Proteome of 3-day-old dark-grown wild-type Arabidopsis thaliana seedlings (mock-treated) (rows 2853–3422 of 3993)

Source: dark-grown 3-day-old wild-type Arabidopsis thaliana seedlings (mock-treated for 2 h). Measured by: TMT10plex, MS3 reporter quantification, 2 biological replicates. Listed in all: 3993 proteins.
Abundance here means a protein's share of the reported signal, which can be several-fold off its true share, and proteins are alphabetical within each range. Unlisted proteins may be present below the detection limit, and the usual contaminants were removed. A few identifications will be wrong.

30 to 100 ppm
4-coumarate--CoA ligase-like 9 (4CLL9); 5-formyltetrahydrofolate cyclo-ligase, mitochondrial (5FCL); Katanin p60 ATPase-containing subunit A1 (AAA1); Acetate/butyrate--CoA ligase AAE7, peroxisomal (AAE7); Protein ABCI7, chloroplastic (ABCI7); Calcium-transporting ATPase 2, plasma membrane-type (ACA2/ACA7); ATP-citrate synthase beta chain protein 2 (ACLB-2); 1-aminocyclopropane-1-carboxylate oxidase 4 (ACO4); ACT domain-containing protein ACR4 (ACR4); Probable acyl-activating enzyme 22 (AEE22/AAE12/AAE20/…); Endoplasmic reticulum oxidoreductin-2 (AERO2); Protein AUXIN SIGNALING F-BOX 3 (AFB3); AT-hook motif nuclear-localized protein 14 (AHL14); AT-hook motif nuclear-localized protein 26 (AHL26/AHL24); Auxin-induced in root cultures protein 12 (AIR12); Subtilisin-like protease SBT5.3 (AIR3); 187-kDa microtubule-associated protein AIR9 (AIR9); Bifunctional aspartokinase/homoserine dehydrogenase 2, chloroplastic (AKHSDH2); PHD finger protein ALFIN-LIKE 2 (AL2); Aminoaldehyde dehydrogenase ALDH10A9, peroxisomal (ALDH10A9); Arginase 1, mitochondrial (ARGAH1); Probable E3 ubiquitin-protein ligase ARI8 (ARI8); Two-component response regulator ARR4 (ARR4/ARR3); Protein ABA AND ROS SENSITIVE 1 (ARS1); Anthranilate synthase alpha subunit 2, chloroplastic (ASA2); Protein ALTERED SEED GERMINATION 2 (ASG2).
BSD domain-containing protein (At1g03350); Ankyrin repeat family protein (At1g04780); Peroxidase superfamily protein (AT1G05250.1); 3-hydroxyisobutyryl-CoA hydrolase-like protein 5 (At1g06550); 1-aminocyclopropane-1-carboxylate oxidase homolog 2 (At1g06640/At1g06650); 2-oxoadipate dioxygenase/decarboxylase, chloroplastic (At1g07040); ribosomal protein L29 family protein (At1g07830); Uncharacterized protein At1g10890 (At1g10890); B-cell receptor-associated protein 31-like (AT1G11905); 1-aminocyclopropane-1-carboxylate oxidase 3 (At1g12010); unknown protein (At1g16520); SOUL heme-binding family protein (AT1G17100.1); DNAJ heat shock N-terminal domain-containing protein (AT1G18700); Sugar transporter ERD6-like 4 (At1g19450); Probable 3-beta-hydroxysteroid-Delta(8),Delta(7)-isomerase (At1g20050); Calcium-binding EF hand family protein (At1g20760); Alcohol dehydrogenase-like 2 (At1g22440); unknown protein (AT1G24160); BSD domain-containing protein (At1g26300); Transmembrane emp24 domain-containing protein p24delta9 (At1g26690); unknown protein (At1g27300); Ubiquitin system component Cue protein (At1g27752); unknown protein (At1g33490); KH domain-containing protein (At1g33680); Regulator of Vps4 activity in the MVB pathway protein (AT1G34220.2); unknown protein (At1g35220).
unknown protein (At1g45150); Hexokinase-like 1 protein (At1g47840); Single hybrid motif superfamily protein (At1g52670); FAD/NAD(P)-binding oxidoreductase family protein (AT1G56000); Inactive leucine-rich repeat receptor-like serine/threonine-protein kinase At1g60630 (At1g60630); Probable aldo-keto reductase 5 (At1g60730); Uncharacterized GPI-anchored protein At1g61900 (At1g61900); SPX domain-containing membrane protein At1g63010 (At1g63010); Alcohol dehydrogenase-like 4 (At1g64710); ARM repeat superfamily protein (At1g65220); RNA-binding (RRM/RBD/RNP motifs) family protein (AT1G67950); zinc knuckle (CCHC-type) family protein (AT1G75560); tubulin-tyrosine ligases (At1g77550); Pyridoxal phosphate (PLP)-dependent transferases superfamily protein (At1g77670); pathogenesis-related family protein (AT1G78780); plastid transcriptionally active 17 (At1g80480); unknown protein (At1g80890); Ankyrin repeat family protein (At2g03430); ADP-glucose pyrophosphorylase family protein (At2g04650); GCIP-interacting family protein (At2g16860); unknown protein (AT2G20390); Thioesterase superfamily protein (At2g22230); Protein of unknown function (DUF810) (At2g25800); Oleosin family protein (At2g25890); HSP20-like chaperones superfamily protein (At2g27140); Pleckstrin homology (PH) domain-containing protein (AT2G30880).
alpha/beta-Hydrolases superfamily protein (At2g32520); P-loop containing nucleoside triphosphate hydrolases superfamily protein (AT2G34560); Translin family protein (AT2G37020); Mitochondrial ATP synthase D chain-related protein (At2g38580); nucleolar protein gar2-related (AT2G42320); unknown protein (AT2G43945); Uclacyanin-2 (At2g44790); RING/U-box superfamily protein (AT2G47090); Small nuclear ribonucleoprotein family protein (AT2G47640); unknown protein (AT2G47960.1); Galactose mutarotase-like superfamily protein (AT3G01590); Small ribosomal subunit protein mS80 (rPPR6) (At3g02650); ARM repeat superfamily protein (At3g02710); Adenine nucleotide alpha hydrolases-like superfamily protein (AT3G03270); Pseudouridine synthase family protein (At3g04820); Transducin/WD40 repeat-like superfamily protein (AT3G05090.2); Alba DNA/RNA-binding protein (At3g07030); GPI transamidase component Gpi16 subunit family protein (AT3G07140); RNA-binding (RRM/RBD/RNP motifs) family protein (AT3G07810); Nuclear transport factor 2 (NTF2) family protein (AT3G09250); GTP-binding family protein (AT3G12080); unknown protein (At3g12650); Small ribosomal subunit protein mS79 (rPPR3b) (At3g13160); regulatory protein RecX family protein (At3g13226); unknown protein (At3g13410); ARM repeat superfamily protein (AT3G15180).
unknown protein (At3g15280); unknown protein (At3g17160); Plant protein of unknown function (DUF869) (AT3G19370); P-loop containing nucleoside triphosphate hydrolases superfamily protein (At3g19740); Pyridoxamine 5-phosphate oxidase family protein (At3g21140); alpha/beta-Hydrolases superfamily protein (AT3G23540); Sec20 family protein (At3g24315); AAA-type ATPase family protein / ankyrin repeat family protein (At3g24530); Kelch repeat-containing protein At3g27220 (At3g27220); S-adenosyl-L-methionine-dependent methyltransferases superfamily protein (AT3G27230); hydrolases, acting on ester bonds (AT3G27325); Domain of unknown function (DUF3598) (AT3G29185); myosin heavy chain-related (At3g30230); Transducin family protein / WD-40 repeat family protein (AT3G33530); FAD/NAD(P)-binding oxidoreductase family protein (At3g44190); alpha/beta-Hydrolases superfamily protein (AT3G47560); alpha/beta-Hydrolases superfamily protein (At3g48410); Remorin family protein (At3g48940); Uncharacterized protein At3g49140 (At3g49140); ARM repeat superfamily protein (At3g51980); DNA binding (AT3G52170); RNA-binding (RRM/RBD/RNP motifs) family protein (AT3G52660.2); Cystathionine beta-lyase, chloroplastic (At3g57050); Nucleic acid-binding, OB-fold-like protein (At3g59980); Phosphoglycerate mutase family protein (At3g60440); tolB protein-related (At4g01870).
Phenazine biosynthesis PhzC/PhzF protein (At4g02860); Cofactor-independent phosphoglycerate mutase (AT4G09520); Pleckstrin homology (PH) domain superfamily protein (At4g11790); Protein of unknown function DUF106, transmembrane (At4g12590); Probable enoyl-CoA hydratase 2, mitochondrial (At4g16800); Polyketide cyclase / dehydrase and lipid transport protein (At4g17650); unknown protein (AT4G18070); NAD(P)-binding Rossmann-fold superfamily protein (AT4G18810); Cyclic phosphodiesterase (At4g18930); unknown protein (At4g22000); Pectin lyase-like superfamily protein (At4g23500); secE/sec61-gamma protein transport protein (AT4G24920); PPPDE putative thiol peptidase family protein (AT4G25680); FtsJ-like methyltransferase family protein (At4g25730); DDRGK domain-containing protein 1 (At4g27120); Probable 3-hydroxyisobutyrate dehydrogenase-like 1, mitochondrial (At4g29120); Mitochondrial glycoprotein family protein (At4g32605); metallo-beta-lactamase family protein (At4g33540); Protein of unknown function (DUF726) (AT4G36210); Tetratricopeptide repeat (TPR)-like superfamily protein (At4g37210); EXPRESSED IN: 23 plant structures (AT5G01010); saposin B domain-containing protein (At5g01800); Mitochondrial glycoprotein family protein (At5g02050); Thioredoxin family protein (AT5G03880.1); Glycosyl hydrolase family protein (At5g04885); ARM repeat superfamily protein (AT5G06120).
Protein of unknown function DUF106, transmembrane (At5g06660); unknown protein (AT5G08540.1); Octicosapeptide/Phox/Bem1p family protein (At5g09620); Ribosomal protein L17 family protein (AT5G09770); Translation elongation factor EF1A/initiation factor IF2gamma family protein (AT5G10630); Tudor/PWWP/MBT superfamily protein (At5g10950); unknown protein (At5g13260); Probable alpha-mannosidase At5g13980 (At5g13980); Probable methyltransferase PMT9 (At5g14430); Protein of unknown function (DUF1421) (At5g14540); Adenine nucleotide alpha hydrolases-like superfamily protein (At5g14680); Protein kinase superfamily protein (At5g14720); Putative 4-hydroxy-4-methyl-2-oxoglutarate aldolase 2 (At5g16450/At3g02770); D-xylose-proton symporter-like 2 (At5g17010); AT5G17070.1; unknown protein (AT5G17910.2); ADP-glucose phosphorylase (At5g18200); unknown protein (AT5G18420); NADH dehydrogenase [ubiquinone] 1 alpha subcomplex subunit 8-B (At5g18800/At3g06310); alpha/beta-Hydrolases superfamily protein (At5g19050); ZPR1 zinc-finger domain protein (AT5G22480); unknown protein (AT5G36100); SMAD/FHA domain-containing protein (At5g38840); TLD-domain containing nucleolar protein (At5g39590); Probable pectate lyase 20 (At5g48900/At3g24670); Chaperone DnaJ-domain superfamily protein (At5g49580).
zinc knuckle (CCHC-type) family protein (At5g49930); SUMO activating enzyme 1B (AT5G50680); LUC7 N_terminus domain-containing protein (AT5G51410.3); unknown protein (At5g53045); Polypyrimidine tract-binding protein homolog 2 (At5g53180); GDSL esterase/lipase At5g55050 (At5g55050); WEB family protein At5g55860 (At5g55860); Putative 4-hydroxy-4-methyl-2-oxoglutarate aldolase 3 (At5g56260); BNR/Asp-box repeat family protein (AT5G57700); E3 ubiquitin-protein ligase listerin (At5g58410); FUNCTIONS IN: molecular_function unknown (At5g61820); unknown protein (At5g64180); DNA polymerase V family (AT5G64420.1); Phosphoglycerate mutase-like protein 1 (At5g64460); BSD domain-containing protein (At5g65910); GTP binding (At5g65960); SKU5 similar 17 (AT5G66920.1); ATP synthase subunit delta, chloroplastic (ATPD); ATP synthase subunit b, chloroplastic (atpF); Defensin-like protein 192 (ATTI7); Serine/threonine protein phosphatase 2A regulatory subunit B''alpha (B''ALPHA); Probable serine/threonine protein phosphatase 2A regulatory subunit B''gamma (B''GAMMA/B''BETA); Beta carbonic anhydrase 2, chloroplastic (BCA2); Branched-chain-amino-acid aminotransferase 5, chloroplastic (BCAT5); Lipoamide acyltransferase component of branched-chain alpha-keto acid dehydrogenase complex, mitochondrial (BCE2); Bet1-like SNARE 1-1 (BET11).
Bet1-like SNARE 1-2 (BET12); Transcription factor bHLH122 (BHLH122); Ribosome biogenesis protein BOP1 homolog (BOP1); ATP-dependent helicase BRM (BRM); Callose synthase 3 (CALS3); Calmodulin-binding transcription activator 2 (CAMTA2); Cytochrome B5-like protein (CB5LP); Cytosolic calcium-binding protein 2 (CCaP2); Vacuolar fusion protein CCZ1 homolog A (CCZ1A); Cell division cycle 5-like protein (CDC5); Chloroplast envelope quinone oxidoreductase homolog (CEQORH); Chlorophyll synthase, chloroplastic (CHLG); ESCRT-related protein CHMP1B (CHMP1B/CHMP1A); 3-hydroxyisobutyryl-CoA hydrolase 1 (CHY1); Polyadenylate-binding protein-interacting protein 10 (CID10); Thioredoxin-like protein CITRX, chloroplastic (CITRX); Putative casein kinase II subunit beta-4 (CKB4); Calmodulin-like protein 12 (CML12); Probable calcium-binding protein CML35 (CML35); Conserved oligomeric Golgi complex subunit 2 (COG2); Cytochrome c oxidase subunit 5b-1, mitochondrial (COX5B-1); Calcium-dependent protein kinase 11 (CPK11); Cysteine-rich receptor-like protein kinase 11 (CRK11/CRK19/CRK20/…); Cysteine-rich receptor-like protein kinase 29 (CRK29); Protein CROWDED NUCLEI 4 (CRWN4/BCAT5); Xyloglucan glycosyltransferase 4 (CSLC4).
Cellulose synthase-like protein D2 (CSLD2); COP9 signalosome complex subunit 1 (CSN1); COP9 signalosome complex subunit 4 (CSN4); Carboxyl-terminal-processing peptidase 2, chloroplastic (CTPA2); Protein CURVATURE THYLAKOID 1A, chloroplastic (CURT1A); Probable carboxylesterase 5 (CXE5); Peptidyl-prolyl cis-trans isomerase CYP22 (CYP22); Peptidyl-prolyl cis-trans isomerase CYP37, chloroplastic (CYP37); Cytochrome P450 705A22 (CYP705A22); Cytochrome P450 705A5 (CYP705A5); Peptidyl-prolyl cis-trans isomerase CYP71 (CYP71); Cytochrome P450 71A16 (CYP71A16); Peptidyl-prolyl cis-trans isomerase CYP95 (CYP95); Serine/threonine-protein kinase D6PK (D6PK); 4-hydroxy-tetrahydrodipicolinate reductase 2, chloroplastic (DAPB2); Remorin (DBP); Bifunctional D-cysteine desulfhydrase/1-aminocyclopropane-1-carboxylate deaminase, mitochondrial (DCD); BAHD acyltransferase DCR (DCR); Protease Do-like 8, chloroplastic (DEGP8); Protease Do-like 9 (DEGP9); Dicarboxylate transporter 1, chloroplastic (DIT1); Protein DJ-1 homolog B (DJ1B); DJ-1 protein homolog E (DJ1E); Sphingosine-1-phosphate lyase (DPL1); Dynamin-2A (DRP2A); Phosphoacetylglucosamine mutase (DRT101).
Deoxyuridine 5'-triphosphate nucleotidohydrolase (DUT); 1-deoxy-D-xylulose 5-phosphate reductoisomerase, chloroplastic (DXR); Enoyl-CoA delta isomerase 3 (ECI3); Elongator complex protein 1 (ELP1); Elongator complex protein 5 (ELP5); Valine--tRNA ligase, chloroplastic/mitochondrial 2 (EMB2247); Alanine--tRNA ligase, chloroplastic/mitochondrial (EMB86); Electron transfer flavoprotein subunit beta, mitochondrial (ETFB); Protein EXORDIUM-like 4 (EXL4); Expansin-A1 (EXPA1); Feruloyl CoA ortho-hydroxylase 1 (F6'H1/F6'H2); Fatty acid amide hydrolase (FAAH); Berberine bridge enzyme-like 22 (FAD-OXR); Fimbrin-5 (FIM5/FIM4); FIP1[V]-like protein (FIPS5); Peptidyl-prolyl cis-trans isomerase FKBP16-3, chloroplastic (FKBP16-3); 6-phosphofructo-2-kinase/fructose-2,6-bisphosphatase (FKFBP); Fructokinase-like 1, chloroplastic (FLN1); Leucine-rich repeat protein FLOR 1 (FLR1); Bifunctional protein FolD 1, mitochondrial (FOLD1); Superoxide dismutase [Fe] 2, chloroplastic (FSD2); Galacturonokinase (GALAK); Glutamyl-tRNA(Gln) amidotransferase subunit A, chloroplastic/mitochondrial (GATA); Probable galacturonosyltransferase 7 (GAUT7); Gamma-tubulin complex component 2 (GCP2); ATPase GET3B (GET3B).
Glutamine--fructose-6-phosphate aminotransferase [isomerizing] 1 (GFAT1); Guanine nucleotide-binding protein subunit gamma 2 (GG2); Guanylate kinase 2 (GK-2/GK-1); Glucuronokinase 1 (GLCAK1); ARF guanine-nucleotide exchange factor GNL1 (GNL1); Glycerol-3-phosphate dehydrogenase [NAD(+)] GPDHC1, cytosolic (GPDHC1); Glycine-rich domain-containing protein 1 (GRDP1); DnaJ homolog subfamily C GRV2 (GRV2); Glutathione S-transferase U22 (GSTU22); Transcription factor GTE4 (GTE4); L-gulonolactone oxidase 5 (GULLO5/GULLO4/GULLO6); DNA gyrase subunit B, chloroplastic (GYRBC/GYRBM); Protein SCO1 homolog 1, mitochondrial (HCC1); Beta-hexosaminidase 3 (HEXO3); 3-hydroxy-3-methylglutaryl-coenzyme A reductase 1 (HMG1); High mobility group B protein 5 (HMGB5); E3 ubiquitin-protein ligase HOS1 (HOS1); Hydroxyproline O-galactosyltransferase HPGT2 (HPGT2); Glycerate dehydrogenase HPR, peroxisomal (HPR); Iron-sulfur cluster co-chaperone protein HscB homolog (HSCB); IAA-amino acid hydrolase ILR1-like 4 (ILL4); Jasmonoyl--L-amino acid synthetase JAR1 (JAR1); Protein KAKU4 (KAKU4); 2-dehydro-3-deoxyphosphooctonate aldolase 1 (KDSA1); 3-deoxy-manno-octulosonate cytidylyltransferase, mitochondrial (KDSB); K(+) efflux antiporter 2, chloroplastic (KEA2).
Stress-induced protein KIN2 (KIN2); Kinesin-like protein KIN-7D, mitochondrial (KIN7D); SNF1-related protein kinase regulatory subunit gamma-1 (KING1); 3-methyl-2-oxobutanoate hydroxymethyltransferase 2, mitochondrial (KPHMT2); Kunitz trypsin inhibitor 4 (KTI4); Leucine aminopeptidase 2, chloroplastic (LAP2); Lectin-like protein LEC (LEC/At3g16530/LLP/…); DNA ligase 1 (LIG1); Lon protease homolog 1, mitochondrial (LON1); Probable leucine-rich repeat receptor-like serine/threonine-protein kinase At3g14840 (LRR-RLK); GTPase LSG1-2 (LSG1-2); Sm-like protein LSM1A (LSM1A); Non-specific lipid-transfer protein 5 (LTP5); Protein MAEA homolog (MAEA); Protein mago nashi homolog (MAGO); 65-kDa microtubule-associated protein 2 (MAP65-2); DNA replication licensing factor MCM2 (MCM2); DNA replication licensing factor MCM3 (MCM3); DNA replication licensing factor MCM6 (MCM6); Multiple C2 domain and transmembrane region protein 7 (MCTP7); Methylesterase 10 (MES10); Protein MOTHER of FT and TFL1 (MFT); Vacuolar fusion protein MON1 homolog (MON1); Mitochondrial pyruvate carrier 4 (MPC4); Thioredoxin-like fold domain-containing protein MRL7, chloroplastic (MRL7); Peptide methionine sulfoxide reductase B5 (MSRB5).
Methylthioribose kinase (MTK); Metal tolerance protein 1 (MTP1); Acetylglutamate kinase, chloroplastic (NAGK); Protein NAP1 (NAP1); Nucleobase-ascorbate transporter 12 (NAT12); Protein NETWORKED 2C (NET2C/NET2D/NET1A/…); Nuclear transcription factor Y subunit C-3 (NFYC3/NFYC9/NFYC1/…); Nitrilase 2 (NIT2); Phosphoethanolamine N-methyltransferase 2 (NMT2); Chlorophyll(ide) b reductase NOL, chloroplastic (NOL); Probable nucleolar protein 5-2 (NOP5-2/NOP5-1); Non-specific phospholipase C3 (NPC3); DNA-directed RNA polymerase I subunit 1 (NRPA1); Nuclear pore complex protein NUP107 (NUP107); Nuclear pore complex protein NUP133 (NUP133); Outer envelope pore protein 16-3, chloroplastic/mitochondrial (OEP163); Methionine--tRNA ligase, chloroplastic/mitochondrial (OVA1); Proteasome subunit alpha type-5-A (PAE1); Pectin acetylesterase 12 (PAE12); Phytanoyl-CoA dioxygenase (PAHX); Pheophorbide a oxygenase, chloroplastic (PAO); Probable polyamine oxidase 5 (PAO5); Plastid-lipid-associated protein 6, chloroplastic (PAP6); Peptidyl-prolyl cis-trans isomerase PASTICCINO1 (PAS1); Plant cysteine oxidase 1 (PCO1); Pyruvate decarboxylase 3 (PDC3).
Protein PELOTA 1 (PEL1/PEL2); Peroxidase 12 (PER12); Peroxidase 21 (PER21); Peroxidase 51 (PER51); Peroxidase 60 (PER60); Cytochrome c6, chloroplastic (PETJ); Peroxisomal ATPase PEX6 (PEX6); SEC12-like protein 1 (PHF1); Universal stress protein PHOS32 (PHOS32); Phosphatidylinositol 4-kinase beta 1 (PI4KB1); Calmodulin binding protein PICBP (PICBP); Aquaporin PIP2-7 (PIP2-7); Protein PIR (PIR); Phosphoinositide phospholipase C 2 (PLC2); Phospholipase D gamma 1 (PLDGAMMA1); Patatin-like protein 1 (PLP1/PLP5); Phenolic glucoside malonyltransferase 1 (PMAT1); Probable pectinesterase/pectinesterase inhibitor 51 (PME51); BTB/POZ domain-containing protein POB1 (POB1); 16 kDa phloem protein 2 (PP16-2); PRA1 family protein B1 (PRA1B1); PRA1 family protein B4 (PRA1B4); PRA1 family protein F1 (PRA1F1); Presequence protease 2, chloroplastic/mitochondrial (PREP2); Peptide chain release factor PrfB1, chloroplastic (PRFB1); Protein arginine N-methyltransferase 1.1 (PRMT11).
Phosphoserine aminotransferase 2, chloroplastic (PSAT2); Phosphoserine phosphatase, chloroplastic (PSP); Large ribosomal subunit protein cL37 (PSRP5); Phosphatidylinositol 3,4,5-trisphosphate 3-phosphatase and protein-tyrosine-phosphatase PTEN2B (PTEN2B); Pullulanase 1, chloroplastic (PU1); Uridylate kinase PUMPKIN, chloroplastic (PUMPKIN); Cytochrome b-c1 complex subunit 7-1, mitochondrial (QCR7-1); Ras-related protein RABA5d (RABA5D); Ras-related protein RABF2a (RABF2A); Ras-related protein RABG2 (RABG2); Ras-related protein RABH1e (RABH1E/RABH1D); Ubiquitin receptor RAD23c (RAD23C); Ran-binding protein M homolog (RANBPM); Cytoplasmic 60S subunit biogenesis factor REI1 homolog 2 (REIL2); Protein RETICULATA-RELATED 1, chloroplastic (RER1/RE); E3 ubiquitin-protein ligase RGLG4 (RGLG4); DEAD-box ATP-dependent RNA helicase 21 (RH21); DEAD-box ATP-dependent RNA helicase 50 (RH50); DEAD-box ATP-dependent RNA helicase 53, mitochondrial (RH53); DEAD-box ATP-dependent RNA helicase 8 (RH8); RGS1-HXK1-interacting protein 1 (RHIP1); Replication protein A 32 kDa subunit A (RPA2A); Large ribosomal subunit protein uL13w (RPL13AD); Large ribosomal subunit protein eL19y (RPL19C); Large ribosomal subunit protein eL21z/eL21y (RPL21A); Large ribosomal subunit protein bL21m (RPL21M).
Large ribosomal subunit protein uL29x (RPL35C); 26S proteasome non-ATPase regulatory subunit 13 homolog A (RPN9A); Large ribosomal subunit protein P1w (RPP1A); Large ribosomal subunit protein P3z (RPP3A); Small ribosomal subunit protein uS17y (RPS11B); Small ribosomal subunit protein eS24y (RPS24B); Small ribosomal subunit protein uS4c (rps4); Exosome complex exonuclease RRP44 homolog A (RRP44A); Exosome complex component RRP45B (RRP45B); Serine/arginine-rich splicing factor RS40 (RS40); S-adenosylmethionine carrier 1, chloroplastic/mitochondrial (SAMC1); Serine/arginine-rich SC35-like splicing factor SCL30A (SCL30A); Serine carboxypeptidase-like 19 (SCPL19); Serine carboxypeptidase-like 9 (SCPL9/SCPL10); SCY1-like protein 2 B (SCYL2B/SCYL2A); Stromal cell-derived factor 2-like protein (SDF2); Succinate dehydrogenase [ubiquinone] iron-sulfur subunit 1, mitochondrial (SDH2-1); Protein transport protein SEC24 C (SEC24C); Protein translocase subunit SECA1, chloroplastic (SECA1); protein SLOW GREEN 1, chloroplastic (SG1); Protein SGT1 homolog A (SGT1A); Serine/threonine-protein kinase 1 (SIK1); Monocopper oxidase-like protein SKU5 (SKU5); Structural maintenance of chromosomes protein 1 (SMC1); Cytosolic sulfotransferase 12 (SOT12); Squamosa promoter-binding-like protein 14 (SPL14/SPL3/SPL4/…).
Probable sucrose-phosphate synthase 2 (SPS2); Serine/arginine-rich splicing factor SR30 (SR30); Serine/arginine-rich-splicing factor SR34 (SR34); Protein SRC2 homolog (SRC2); Protein SRG1 (SRG1); Serine/threonine-protein kinase SRK2I (SRK2I/SRK2E/SRK2D/…); Transcription factor SRM1 (SRM1); Protein STRICTOSIDINE SYNTHASE-LIKE 12 (SSL12); Rhodanese-like domain-containing protein 11, chloroplastic (STR11); Sucrose synthase 4 (SUS4); Protein SWOLLEN 1 (SWO1); PP2A regulatory subunit TAP46 (TAP46); Myrosinase 4 (TGG4/TGG5); Protein THALLO (THAL); THO complex subunit 2 (THO2); Mitochondrial import inner membrane translocase subunit TIM23-2 (TIM23-2); Aquaporin TIP1-1 (TIP1-1); Aquaporin TIP1-2 (TIP1-2); Tetraketide alpha-pyrone reductase 2 (TKPR2); Trans-Golgi network-localized SYP41-interacting protein 1 (TNO1); Tetraspanin-18 (TOM2AH2); Mitochondrial import receptor subunit TOM5 homolog (TOM5); Protein TONNEAU 1b (TON1B); Serine/threonine-protein phosphatase PP1 isozyme 4 (TOPP4); Microtubule-associated protein TORTIFOLIA1 (TOR1); Topless-related protein 2 (TPR2).
Thioredoxin H2 (TRX2); Thioredoxin H4 (TRX4); Inorganic pyrophosphatase TTM1 (TTM1); Triphosphate tunnel metalloenzyme 3 (TTM3); Probable ubiquitin-conjugating enzyme E2 23 (UBC23); Ubiquitin carboxyl-terminal hydrolase 2 (UCH2); UDP-glucose 6-dehydrogenase 1 (UGD1); UDP-glucose 4-epimerase 4 (UGE4); UDP-glycosyltransferase 73B3 (UGT73B3); Flavonol-3-O-rhamnosyltransferase (UGT78D1/UGT78D2); Flavonol 3-O-glucosyltransferase UGT89B1 (UGT89B1); Ultraviolet-B receptor UVR8 (UVR8); Vesicle-associated membrane protein 711 (VAMP711); Vesicle-associated membrane protein 714 (VAMP714); Varicose-related protein (VCR); V-type proton ATPase subunit a1 (VHA-a1); Vacuolar-sorting receptor 6 (VSR6); Ribosome biogenesis protein WDR12 homolog (WDR12); Single-stranded DNA-binding protein WHY1, chloroplastic (WHY1); Cysteine protease XCP1 (XCP1); Xanthine dehydrogenase 1 (XDH1/XDH2); Myosin-6 (XI-2); 5'-3' exoribonuclease 3 (XRN3); 5'-3' exoribonuclease 4 (XRN4); Xyloglucan endotransglucosylase/hydrolase protein 15 (XTH15); Probable xyloglucan endotransglucosylase/hydrolase protein 25 (XTH25).
Xyloglucan 6-xylosyltransferase 4 (XXT4/XXT3/XXT5); Zinc-finger homeodomain protein 1 (ZHD1).

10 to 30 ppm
Aldehyde dehydrogenase 22A1 (ALDH22A1); Large ribosomal subunit protein uL3y (ARP2); Acetylserotonin O-methyltransferase (ASMT); eukaryotic translation initiation factor-related (AT1G11480); HISTIDINE TRIAD NUCLEOTIDE-BINDING 2 (At1g31160); cAMP-regulated phosphoprotein 19-related protein (AT1G69510); Methylthiotransferase (At1g72090); late embryogenesis abundant domain-containing protein / LEA domain-containing protein (At1g72100); Protein kinase superfamily protein (AT1G73460); Putative clathrin assembly protein At2g01600 (At2g01600); translocation protein-related (AT3G20920); Membrane fusion protein Use1 (At3g55600); GroES-like zinc-binding alcohol dehydrogenase family protein (At3g56460); unknown protein (AT4G01290); Thylakoid lumenal 16.5 kDa protein, chloroplastic (At4g02530); FUNCTIONS IN: molecular_function unknown (At4g08310); unknown protein (At4g15790); Transducin/WD40 repeat-like superfamily protein (AT4G18905); Alkaline-phosphatase-like family protein (At4g29680); AGC (cAMP-dependent, cGMP-dependent and protein kinase C) kinase family protein (AT4G33080); Tetratricopeptide repeat (TPR)-like superfamily protein (At4g39820); Galactose oxidase/kelch repeat superfamily protein (AT5G04420); RNA binding (RRM/RBD/RNP motifs) family protein (AT5G16260.1); Prefoldin chaperone subunit family protein (At5g27330); ARM repeat superfamily protein (AT5G27970).
RNA binding (RRM/RBD/RNP motifs) family protein (At5g32450); Uncharacterised conserved protein UCP015417, vWA (AT5G43400.1); Protein of unknown function, DUF538 (At5g46230); RNA-binding (RRM/RBD/RNP motifs) family protein (AT5G46870.1); E3 ubiquitin ligase PQT3-like (At5g47430); Protein of unknown function (DUF295) (AT5G54320.1); unknown protein (At5g57460); myosin heavy chain-related (AT5G59210); Putative DUF21 domain-containing protein At3g13070, chloroplastic (CBSDUFCH1); Conserved oligomeric Golgi complex subunit 6 (COG6); Peptidyl-prolyl cis-trans isomerase CYP63 (CYP63); DDT domain-containing protein DDR4 (DDR4); E3 ubiquitin protein ligase DRIP1 (DRIP1); Eukaryotic translation initiation factor 5A-3 (ELF5A-3); Oleoyl-acyl carrier protein thioesterase 2, chloroplastic (FATA2); Ferritin-4, chloroplastic (FER4); Heterodimeric geranylgeranyl pyrophosphate synthase large subunit 1, chloroplastic (GGPPS1); Glutathione S-transferase L3 (GSTL3); Protein KINESIN LIGHT CHAIN-RELATED 2 (KLCR2); Lysophospholipid acyltransferase LPEAT1 (LPEAT1); Protein MEI2-like 1 (ML1); Protein MODIFIED TRANSPORT TO THE VACUOLE 1 (MTV1); Nicotinamidase 3 (NIC3); Bifunctional aspartate aminotransferase and glutamate/aspartate-prephenate aminotransferase (PAT); Peroxidase 64 (PER64).
Peroxidase 8 (PER8); Peroxisomal membrane protein 11C (PEX11C); Peroxisomal adenine nucleotide carrier 1 (PNC1); Soluble inorganic pyrophosphatase 1 (PPA1); Photosystem I iron-sulfur center (psaC); PTI1-like tyrosine-protein kinase 3 (PTI13); Transcription initiation factor IIF subunit alpha (RAP74); Polyadenylate-binding protein RBP47B (RBP47B); Tyrosine-protein phosphatase RLPH2 (RLPH2); DNA-directed RNA polymerase subunit beta'' (rpoC2); Succinate dehydrogenase [ubiquinone] iron-sulfur subunit 3, mitochondrial (SDH2-3); Sialyltransferase-like protein 1 (SIA1); Structural maintenance of chromosomes protein 4 (SMC4); SufE-like protein 1, chloroplastic/mitochondrial (SUFE1); Protein TIC 214 (TIC214/AtMg00370); Mitochondrial import inner membrane translocase subunit TIM9 (TIM9); Probable serine/threonine-protein phosphatase 2A regulatory subunit B'' subunit TON2 (TON2); Cytochrome b-c1 complex subunit 8-2, mitochondrial (UCRQ-2/UCRQ-1); UDP-glucose 4-epimerase 2 (UGE2); E3 ubiquitin-protein ligase UPL1 (UPL1); Protein VACUOLELESS1 (VCL1); Single-stranded DNA-binding protein WHY2, mitochondrial (WHY2); Probable WRKY transcription factor 3 (WRKY3); Zinc finger CCCH domain-containing protein 63 (ZFWD2).